Title: Arabidopsis thaliana AP4M (AP-4 complex subunit mu)

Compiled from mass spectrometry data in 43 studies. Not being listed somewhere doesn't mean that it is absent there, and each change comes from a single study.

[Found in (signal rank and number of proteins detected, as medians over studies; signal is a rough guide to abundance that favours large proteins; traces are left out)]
seed | #1500 of 7800 (1 study)
cell suspension culture | #1200 of 4800 (1 study)
root | #1400 of 5700 (6 studies, 950 to 2000)
leaf epidermis (Arabidopsis thaliana with Fusarium graminearum) | #1300 of 3600 (1 study)
leaf epidermis | #1400 of 3700 (1 study)
cultured cells | #1500 of 3500 (3 studies, 1500 to 2200)
leaf | #1700 of 3200 (3 studies, 64 to 1900)
shoot | #2100 of 4400 (5 studies, 1600 to 2900)
dry seed | #1600 of 2800 (1 study)
seedling | #2100 of 4700 (13 studies, middle half 1600 to 2500)
rosette | #2100 of 3800 (3 studies, 1400 to 3200)
whole plant | #2600 of 4600 (5 studies, 1200 to 4200)
mature pollen | #2500 of 3700 (1 study)

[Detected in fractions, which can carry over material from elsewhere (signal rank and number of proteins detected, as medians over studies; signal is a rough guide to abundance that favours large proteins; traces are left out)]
cultured cells, clathrin-coated vesicles | #13 of 3400 (1 study)
seed, polysomes | #890 of 5300 (1 study)
cell suspension culture, soluble fraction | #1200 of 6000 (1 study)
seed, monosomes | #1300 of 6300 (1 study)

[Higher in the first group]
8 h high light vs normal light, in leaves of 5-week-old Arabidopsis thaliana Col-0 plants: 2.1x (n=4)
heterozygous uS10c deletion vs wild type, in 3-day-old Arabidopsis thaliana seedlings: 2.3x (n=3)
nitrogen starvation vs control with nitrogen, in atg7 knockout, in Arabidopsis thaliana plants: 1.6x (n=4)
nitrogen starvation vs control with nitrogen, in atg8 nine-gene mutant, in Arabidopsis thaliana plants: 1.5x (n=4)

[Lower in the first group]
24 h white light vs 0 h (etiolated), in whole seedlings of Arabidopsis thaliana Col-0 grown 3 days in the dark: 1.8x (n=3)
72 h white light vs 0 h (etiolated), in whole seedlings of Arabidopsis thaliana Col-0 grown 3 days in the dark: 2.1x (n=3)
96 h white light vs 0 h (etiolated), in whole seedlings of Arabidopsis thaliana Col-0 grown 3 days in the dark: 2.2x (n=3)
carbon starvation vs control with carbon, in Arabidopsis thaliana Col-0 plants: 2.3x (n=4)

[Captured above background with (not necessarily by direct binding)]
FLAG-tagged wild-type HSP70-1 pull-down vs untagged control, in anti-FLAG pull-downs from roots of Arabidopsis thaliana fei1fei2 seedlings: 2.1x (n=6)

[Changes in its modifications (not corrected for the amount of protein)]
K27 ubiquitination (K-ε-GG) (Q9SB50): dexamethasone (10 µM, 6 h, VND7 induction) vs mock, in VND7-VP16-GR line, in 10-day-old Arabidopsis thaliana seedlings: 1.9x higher (n=4)